Title: J domain-containing protein (orf19.8853) in Candida albicans [Q5A441]

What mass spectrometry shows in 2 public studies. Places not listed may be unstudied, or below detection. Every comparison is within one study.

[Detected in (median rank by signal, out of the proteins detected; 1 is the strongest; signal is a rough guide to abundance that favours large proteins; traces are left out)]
- cultured cells [no. 1400 of 3300 (1 study)]
- bone marrow-derived macrophages (Mus musculus with Candida albicans) [no. 3600 of 9300 (1 study)]

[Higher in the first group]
- Lee medium vs YNB minimal medium, in Candida albicans SC5314 cells: 3.7x (n=4)